== hisH (imidazole glycerol-phosphate synthase subunit HisH) in Haloferax volcanii [HVO_0448] ==

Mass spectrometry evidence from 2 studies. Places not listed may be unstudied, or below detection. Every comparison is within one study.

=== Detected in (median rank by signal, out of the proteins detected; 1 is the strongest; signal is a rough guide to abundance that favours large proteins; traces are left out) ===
  cultured cells — rank 710 of 2200 (1 study)

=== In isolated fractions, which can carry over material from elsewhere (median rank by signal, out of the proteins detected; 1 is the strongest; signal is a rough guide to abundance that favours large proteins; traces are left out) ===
  cultured cells, soluble fraction — rank 190 of 2200 (1 study)
  cultured cells, membranes — rank 480 of 2200 (1 study)